## PNC1 Peroxisomal adenine nucleotide carrier 1, Arabidopsis thaliana

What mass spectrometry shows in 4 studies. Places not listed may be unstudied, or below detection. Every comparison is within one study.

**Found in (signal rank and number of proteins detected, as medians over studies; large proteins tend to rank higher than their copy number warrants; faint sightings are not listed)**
  seed: #4100 of 7800 (1 study)

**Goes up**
  imbibed (48 h) vs after-ripened seeds, monosomal fraction, in seeds of Arabidopsis thaliana accession Cvi-0: 2.1-fold (n=3)
  nitrogen starvation vs control with nitrogen, in atg5 knockout, in Arabidopsis thaliana plants: 2.4-fold (n=4)
  nitrogen starvation vs control with nitrogen, in atg7 knockout, in Arabidopsis thaliana plants: 5.1-fold (n=4)
  nitrogen starvation vs control with nitrogen, in atg8 nine-gene mutant, in Arabidopsis thaliana plants: 8.2-fold (n=4)

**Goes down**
  phosphite vs phosphate-starved, in Arabidopsis thaliana suspension cell cultures: 2.1-fold (n=4)